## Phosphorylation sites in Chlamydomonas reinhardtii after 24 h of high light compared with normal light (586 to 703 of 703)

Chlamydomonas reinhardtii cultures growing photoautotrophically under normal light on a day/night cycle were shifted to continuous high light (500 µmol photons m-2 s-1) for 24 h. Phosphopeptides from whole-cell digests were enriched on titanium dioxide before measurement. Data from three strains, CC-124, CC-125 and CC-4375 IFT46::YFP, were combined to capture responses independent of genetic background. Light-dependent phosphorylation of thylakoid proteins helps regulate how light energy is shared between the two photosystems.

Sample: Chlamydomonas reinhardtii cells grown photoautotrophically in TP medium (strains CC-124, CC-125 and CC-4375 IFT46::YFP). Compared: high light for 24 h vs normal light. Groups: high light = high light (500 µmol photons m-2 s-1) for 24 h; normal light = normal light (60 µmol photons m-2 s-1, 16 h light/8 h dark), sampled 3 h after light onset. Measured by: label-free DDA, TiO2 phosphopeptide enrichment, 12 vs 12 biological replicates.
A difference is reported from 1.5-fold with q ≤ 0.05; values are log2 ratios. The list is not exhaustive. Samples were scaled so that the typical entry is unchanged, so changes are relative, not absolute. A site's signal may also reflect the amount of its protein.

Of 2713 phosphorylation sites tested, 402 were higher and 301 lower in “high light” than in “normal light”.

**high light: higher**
SPAG1 S1351 (Dynein assembly factor SPAG1___(1 of 1) PF00515//PF07719//PF13414//PF13877): +1.1, q=0.001; CHLRE_10g433600v5 S361 (methylenetetrahydrofolate reductase (NADH)): +1.1, q=0.04; CHLRE_02g109900v5 S336 (//unknown protein//): +1.1, q=0.007; ALK1 S387 (Aurora-like kinase___(1 of 29) PTHR24349:SF79 - NITROGEN NETWORK KINASE 1): +1.1, q=0.009; CHLRE_12g499750v5 S587 ((1 of 90) PF00076 - RNA recognition motif. (a.k.a. RRM, RBD, or RNP domain) (RRM_1)): +1.1, q=0.02; CHLRE_03g172150v5 S348 ((1 of 1) PTHR10663//PTHR10663:SF182 - GUANYL-NUCLEOTIDE EXCHANGE FACTOR // SH2 DOMAIN-CONTAINING PROTEIN 5): +1.1, q=0.005; CHLRE_15g639600v5 S356 (//unknown protein//): +1.1, q=0.05; CHLRE_03g172200v5 S462 ((1 of 1) PTHR14107 - WD REPEAT PROTEIN): +1.1, q=0.006; CHLRE_10g431950v5 S1357 ((1 of 55) 2.7.12.1 - Dual-specificity kinase): +1.1, q=0.009; CHLRE_03g204950v5 T562 (SAP domain-containing protein): +1.1, q=0.01; STA2 T650 (Granule-bound starch synthase I___(1 of 2) 2.4.1.242 - NDP-glucose--starch glucosyltransferase / Waxy protein): +1.1, q=0.04; CHLRE_17g715350v5 S263 ((1 of 1) K12493 - ADP-ribosylation factor GTPase-activating protein 2/3 (ARFGAP2_3)): +1.1, q=0.02; SAC3 S177 (Sulfur acclimation protein 3___(1 of 1) PTHR24343//PTHR24343:SF207 - SERINE/THREONINE KINASE // SERINE/THREONINE-PROTEIN KINASE SRK2C): +1.1, q=0.002; CHLRE_16g680150v5 S159 (//unknown protein//): +1.1, q=0.03; GME S12 (GDP-D-mannose 3',5'-epimerase___(1 of 1) 5.1.3.18 - GDP-mannose 3,5-epimerase): +1.1, q=0.002; CHLRE_10g441300v5 S347 ((1 of 17) PF00847 - AP2 domain (AP2)): +1.1, q=0.007; CHLRE_02g119150v5 S602 ((1 of 7) PF00169 - PH domain (PH)): +1.1, q=0.007; CHLRE_06g263250v5 S3221 (//unknown protein//): +1.1, q=0.03; PRP18 S77 (Pre-mRNA splicing factor___(1 of 1) K12817 - pre-mRNA-splicing factor 18 (PRPF18, PRP18)): +1.1, q=0.004; CHLRE_06g280227v5 S485 (//unknown protein//): +1.1, q=0.05; CHLRE_03g177500v5 S166 ((1 of 2) K17279 - receptor expression-enhancing protein 5/6 (REEP5_6)): +1.1, q=0.004; CHLRE_17g725450v5 S8 ((1 of 1) K11789 - HIV-1 Vpr-binding protein (VPRBP, DCAF1)): +1.1, q=0.02; CHLRE_02g095050v5 T696 (//unknown protein//): +1.0, q=0.05; CHLRE_12g553100v5 S79 ((1 of 1) PTHR15598 - AUTOANTIGEN RCD8): +1.0, q=0.02; NPHP4 S1393 (Nephrocystin 4___(1 of 1) K16478 - nephrocystin-4 (NPHP4)): +1.0, q=0.007.
CHLRE_01g003550v5 T837 ((1 of 2) PTHR12231:SF112 - RHODANESE-LIKE DOMAIN-CONTAINING PROTEIN 14, CHLOROPLASTIC): +1.0, q=0.007; CHLRE_01g012200v5 S683 ((1 of 3) PF00651//PF03110 - BTB/POZ domain (BTB) // SBP domain (SBP)): +1.0, q=0.03; SAC3 S173 (Sulfur acclimation protein 3___(1 of 1) PTHR24343//PTHR24343:SF207 - SERINE/THREONINE KINASE // SERINE/THREONINE-PROTEIN KINASE SRK2C): +1.0, q=0.0005; ANR1 T171 (Anaerobiosis-Related protein 1): +1.0, q=0.01; CHLRE_14g613250v5 S1714 (//unknown protein//): +1.0, q=0.04; CHLRE_07g312900v5 S759 ((1 of 1) K10590 - E3 ubiquitin-protein ligase TRIP12 (TRIP12)): +1.0, q=0.002; CHLRE_08g384150v5 S10 (//unknown protein//): +1.0, q=0.007; CHLRE_17g703750v5 S816 ((1 of 1) PF14228 - Cell morphogenesis central region (MOR2-PAG1_mid)): +1.0, q=0.04; CHLRE_06g310100v5 S89 ((1 of 104) 2.7.11.25 - Mitogen-activated protein kinase kinase kinase / MLTK): +1.0, q=0.02; FAP195 S316 (Flagellar Associated Protein 195): +1.0, q=0.01; CHLRE_17g709400v5 S1197 ((1 of 2) PTHR12894 - CNH DOMAIN CONTAINING): +1.0, q=0.02; CHLRE_17g715350v5 S390 ((1 of 1) K12493 - ADP-ribosylation factor GTPase-activating protein 2/3 (ARFGAP2_3)): +1.0, q=0.003; CGL8 S521 (SPX containing protein___(1 of 2) PTHR10783//PTHR10783:SF44 - XENOTROPIC AND POLYTROPIC RETROVIRUS RECEPTOR 1-RELATED // SPX DOMAIN-CONTAINING PROTEIN 1-RELATED): +1.0, q=0.03; LCI23 S614 (Low-CO2-inducible protein 23): +1.0, q=0.04; CGL80 S191 (Conserved in the Green Lineage): +1.0, q=0.009; CHLRE_06g273450v5 S34 (//unknown protein//): +1.0, q=0.002; CHLRE_16g665364v5 S59 ((1 of 1) K17530 - doublecortin-like kinase 3): +1.0, q=0.03; CHLRE_16g653700v5 S537 ((1 of 1) PTHR10972:SF71 - OXYSTEROL-BINDING PROTEIN): +1.0, q=0.02; CHLRE_03g144907v5 S343 ((1 of 1) K11324 - DNA methyltransferase 1-associated protein 1 (DMAP1, SWC4, EAF2)): +0.9, q=0.02; BBS8 T179 (Bardet Biedl Syndrome-8 associated protein___(1 of 1) K16781 - tetratricopeptide repeat protein 8 (TTC8, BBS8)): +0.9, q=0.003; CHLRE_13g606550v5 S76 (//unknown protein//): +0.9, q=0.03; CHLRE_17g735800v5 S1072 (//unknown protein//): +0.9, q=0.02; CHLRE_08g358540v5 T227 ((1 of 3) PF03703 - Bacterial PH domain (bPH_2)): +0.9, q=0.02; RCA1 S86 (rubisco activase___(1 of 2) KOG0651 - 26S proteasome regulatory complex, ATPase RPT4): +0.9, q=0.02; PSAG T71 (Photosystem I reaction center subunit V, chloroplastic): +0.9, q=0.007.
CHLRE_01g028650v5 S64 (//unknown protein//): +0.9, q=0.005; CHLRE_17g745697v5 S25 ((1 of 3) PTHR12136 - STEROIDOGENIC ACUTE REGULATORY PROTEIN STAR): +0.9, q=0.01; CHLRE_02g141550v5 S208 ((1 of 1) PTHR23327//PTHR23327:SF12 - RING FINGER PROTEIN 127 // ATP-DEPENDENT PROTEASE LA DOMAIN-CONTAINING PROTEIN): +0.9, q=0.02; PYK4 S114 (Pyruvate kinase___(1 of 2) PTHR11817//PTHR11817:SF3 - PYRUVATE KINASE // PYRUVATE KINASE): +0.9, q=0.02; CHLRE_17g715350v5 S137 ((1 of 1) K12493 - ADP-ribosylation factor GTPase-activating protein 2/3 (ARFGAP2_3)): +0.9, q=0.007; STD1 S509 (Dual-Specificity Tyrosine-Regulated Protein Kinase involved in starch degradation___(1 of 2) PTHR24058:SF23 - SERINE/THREONINE KINASE-RELATED): +0.9, q=0.001; CHLRE_09g401367v5 S344 ((1 of 1) PTHR15189//PTHR15189:SF7 - FAMILY NOT NAMED // BRCA1-A COMPLEX SUBUNIT BRE): +0.9, q=0.009; CHLRE_05g236050v5 S1613 (//unknown protein//): +0.9, q=0.03; FAP104 S564 (Flagellar Associated Protein 104): +0.9, q=0.02; CHLRE_01g033091v5 S1794 ((1 of 1) 6.3.1.14 - Diphthine--ammonia ligase / Diphthamide synthetase): +0.9, q=0.03; CHLRE_15g641451v5 S623 (//unknown protein//): +0.9, q=0.02; CHLRE_05g242858v5 S767 (//unknown protein//): +0.9, q=0.008; CHLRE_06g281300v5 S5 (//unknown protein//): +0.9, q=0.05; CHLRE_04g232202v5 S1471 (//unknown protein//): +0.9, q=0.04; FAP185 S1368 (Flagellar Associated Protein 185___(1 of 1) KOG1840 - Kinesin light chain): +0.9, q=0.01; CHLRE_03g164450v5 S1061 (//unknown protein//): +0.9, q=0.03; FAP69 S363 (C1b-135 component of C1b projection on central pair): +0.9, q=0.007; MCM3 S545 (Minichromosome maintenance protein___(1 of 1) K02541 - DNA replication licensing factor MCM3 (MCM3)): +0.9, q=0.03; CHLRE_03g178700v5 S1171 (//unknown protein//): +0.9, q=0.02; NSG17 S231 (Basic helix-loop-helix transcription factor___(1 of 10) PF00010 - Helix-loop-helix DNA-binding domain (HLH)): +0.9, q=0.03; CHLRE_01g031050v5 S716 ((1 of 1) K15172 - transcription elongation factor SPT5 (SUPT5H, SPT5)): +0.8, q=0.03; CHLRE_01g003487v5 S296 ((1 of 1) K13106 - pre-mRNA-splicing factor CWC26 (BUD13, CWC26)): +0.8, q=0.03; CHLRE_06g278216v5 S1133 ((1 of 21) PTHR12197 - SET AND MYND DOMAIN CONTAINING): +0.8, q=0.03; MCM2 S112 (Minichromosome maintenance protein___(1 of 1) K02540 - DNA replication licensing factor MCM2 (MCM2)): +0.8, q=0.04; CHLRE_16g665364v5 S92 ((1 of 1) K17530 - doublecortin-like kinase 3): +0.8, q=0.007.
CRB1 S140 (C1, subunit of the circadian RNA-binding protein CHLAMY1___(1 of 1) K13210 - far upstream element-binding protein (FUBP)): +0.8, q=0.004; PPP16 T572 (Phosphoprotein phosphatase 2C-related___(1 of 14) KOG0698 - Serine/threonine protein phosphatase): +0.8, q=0.04; CHLRE_04g221850v5 T47 (//unknown protein//): +0.8, q=0.01; PYK2 S680 (Pyruvate kinase___(1 of 3) PTHR11817:SF4 - PYRUVATE KINASE): +0.8, q=0.009; FAP18 S371 (Flagellar Associated Protein 18): +0.8, q=0.006; AGK1 S974 (Acetylglutamate kinase): +0.8, q=0.03; CHLRE_06g263250v5 S167 (//unknown protein//): +0.8, q=0.03; Cre09.g394880.t1.1 S323 ((1 of 1) K16810 - TBCC domain-containing protein 1 (TBCCD1)): +0.8, q=0.03; FAP16 S1575 (necessary for axonemal severing___(1 of 1) K18597 - echinoderm microtubule-associated protein-like 5 (EML5)): +0.8, q=0.003; CHLRE_17g745697v5 S9 ((1 of 3) PTHR12136 - STEROIDOGENIC ACUTE REGULATORY PROTEIN STAR): +0.8, q=0.008; CHLRE_01g033091v5 S1570 ((1 of 1) 6.3.1.14 - Diphthine--ammonia ligase / Diphthamide synthetase): +0.8, q=0.05; PAP1 S577 (nuclear poly(A) polymerase___(1 of 1) K14376 - poly(A) polymerase (PAP)): +0.8, q=0.008; COP6 S1806 (//unknown protein//): +0.8, q=0.01; CHLRE_08g378500v5 S1291 (//unknown protein//): +0.8, q=0.03; CHLRE_04g221850v5 S14 (//unknown protein//): +0.8, q=0.03; CHLRE_01g051100v5 S225 ((1 of 1) K06063 - SNW domain-containing protein 1 (SNW1, SKIIP, SKIP)): +0.8, q=0.05; CHLRE_01g051100v5 S217 ((1 of 1) K06063 - SNW domain-containing protein 1 (SNW1, SKIIP, SKIP)): +0.8, q=0.05; CHLRE_03g143927v5 S155 (//unknown protein//): +0.8, q=0.03; CHLRE_11g467639v5 S761 ((1 of 1) PTHR22684:SF0 - TRANSCRIPTION FACTOR 25): +0.8, q=0.03; CHLRE_15g641100v5 S1363 ((1 of 55) 2.7.12.1 - Dual-specificity kinase): +0.8, q=0.04; CHLRE_06g293250v5 S262 ((1 of 2) K18272 - protein XRP2 (RP2)): +0.8, q=0.02; CHLRE_07g339250v5 T70 ((1 of 1) K12611 - mRNA-decapping enzyme 1B (DCP1B)): +0.8, q=0.02; ALA1 S1307 (Phospholipid-transporting ATPase___(1 of 3) K14802 - phospholipid-transporting ATPase): +0.8, q=0.04; CHLRE_06g263250v5 S268 (//unknown protein//): +0.8, q=0.03; FAP101 S112 (Flagellar Associated Protein 101 of central pair projection C1a): +0.7, q=0.02.
PPR6 S135 (PPR-Cyclin protein___(1 of 2) K17710 - pentatricopeptide repeat domain-containing protein 1 (PTCD1)): +0.7, q=0.02; FAP177 S313 (Flagellar Associated Protein 177): +0.7, q=0.005; CHLRE_05g234200v5 S1060 ((1 of 4) PF01424 - R3H domain (R3H)): +0.7, q=0.04; CHLRE_12g499750v5 S585 ((1 of 90) PF00076 - RNA recognition motif. (a.k.a. RRM, RBD, or RNP domain) (RRM_1)): +0.7, q=0.01; CP12 S55 (Small protein associating with GAPDH and PRK___(1 of 2) PF02672 - CP12 domain (CP12)): +0.7, q=0.02; CHLRE_01g005500v5 S459 ((1 of 3) PTHR10783:SF3 - VACUOLAR TRANSPORTER CHAPERONE 4): +0.7, q=0.05; CHLRE_07g354600v5 S4511 ((1 of 10) 3.4.21.72 - IgA-specific serine endopeptidase / Immunoglobulin A1 protease): +0.7, q=0.05; CHLRE_06g301951v5 S469 (//unknown protein//): +0.7, q=0.01; CHLRE_03g173750v5 S139 (//unknown protein//): +0.7, q=0.04; CHLRE_09g416850v5 S1434 ((1 of 546) 2.7.11.1 - Non-specific serine/threonine protein kinase / Threonine-specific protein kinase): +0.7, q=0.02; CHLRE_03g204950v5 S442 (SAP domain-containing protein): +0.6, q=0.03; ROC93 S668 (Rythm Of Chloroplast 93___(1 of 3) K06236 - collagen, type I/II/III/V/XI/XXIV/XXVII, alpha (COL1AS)): +0.6, q=0.04; CHLRE_02g081250v5 T742 (//unknown protein//): +0.6, q=0.008.

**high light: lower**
COP1 S7 (Chlamyopsin 1) [CHLRE_01g002500v5]: -0.6, q=0.05; MRP2 S701 (ABC transporter, multidrug resistance associated protein___(1 of 13) 3.6.3.44 - Xenobiotic-transporting ATPase / Steroid-transporting ATPase) [Cre17.g734612.t1.1]: -0.6, q=0.02; CHLRE_17g726350v5 S255 ((1 of 2) KOG4491 - Predicted membrane protein): -0.6, q=0.02; CHLRE_06g291050v5 S1195 ((1 of 546) 2.7.11.1 - Non-specific serine/threonine protein kinase / Threonine-specific protein kinase): -0.6, q=0.01; FAP379 S50 (Flagellar Associated Protein 379___(1 of 3) KOG4462 - WASP-interacting protein VRP1/WIP, contains WH2 domain) [CHLRE_12g528250v5]: -0.6, q=0.02.